# Caenorhabditis elegans pcp-3, Prolyl Carboxy Peptidase like

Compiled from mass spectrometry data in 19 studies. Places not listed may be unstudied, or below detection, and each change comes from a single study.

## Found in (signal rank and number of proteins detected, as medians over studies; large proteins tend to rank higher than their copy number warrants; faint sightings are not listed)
- intestine  no. 230 of 2100 (1 study)
- young adult  no. 680 of 5200 (2 studies, 270 to 1100)
- whole animal  no. 1100 of 5000 (3 studies, 980 to 1500)
- whole body  no. 1500 of 5100 (4 studies, 1100 to 1700)
- L4 larva  no. 880 of 1700 (1 study)
- larva  no. 1400 of 3300 (1 study)
- whole organism  no. 1800 of 4500 (5 studies, 970 to 2400)
- adult worm  no. 1300 of 2100 (1 study)

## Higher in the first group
- whole daf-2(e1370) mutant Caenorhabditis elegans larvae; L3 larvae (exiting dauer) vs dauer larvae: 5.5-fold (n=3)
- whole 4-day-old adult Caenorhabditis elegans EG1285 unc-47p::GFP GABAergic reporter worms; 200 µg/mL silica nanoparticles vs water mock control: 2.6-fold (n=6)

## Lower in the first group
- single whole adult Caenorhabditis elegans worms; adult day 10 vs adult day 1: 1.8-fold (n=10)
- single whole adult Caenorhabditis elegans worms; adult day 5 vs adult day 1: 1.9-fold (n=11)
- polysome fraction of Caenorhabditis elegans; GCN1 mutant vs wild type, young: 2.7-fold (n=3)
- whole Caenorhabditis elegans worms; ufd-3 mutant vs wild type: 1.5-fold (n=3)
- whole adult C. elegans worms; day 5 vs day 1 of adulthood, wild type: 1.7-fold (n=4)
- whole adult C. elegans worms; day 15 vs day 1 of adulthood, wild type: 1.6-fold (n=4)

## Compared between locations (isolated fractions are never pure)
- Caenorhabditis elegans; gonad vs intestine, single-worm tissue: quantified only in intestine, 1 worm (n=6)
- Caenorhabditis elegans; gonad vs intestine, tissue pooled from five worms: quantified only in intestine, 5 worms (n=4)
- Caenorhabditis elegans; gonad vs intestine: quantified only in intestine (n=3)